Dense granule protein GRA4 (TGGT1_310780) in Toxoplasma gondii

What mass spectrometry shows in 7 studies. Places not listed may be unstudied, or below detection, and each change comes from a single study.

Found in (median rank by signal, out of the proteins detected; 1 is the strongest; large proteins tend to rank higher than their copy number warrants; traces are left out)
  cultured cells: no. 220 of 2600 (1 study)
  tachyzoites: no. 510 of 4400 (3 studies, 190 to 600)

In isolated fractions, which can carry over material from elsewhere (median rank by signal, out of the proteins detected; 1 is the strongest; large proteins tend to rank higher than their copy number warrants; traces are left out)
  tachyzoites, cytoskeleton: no. 120 of 980 (1 study)
  tachyzoites, secreted proteins: no. 93 of 610 (1 study)
  tachyzoites, vesicle-depleted supernatant: no. 110 of 510 (1 study)

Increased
  cultured human cells | Toxoplasma gondii infection vs uninfected | quantified only in infected (n=6)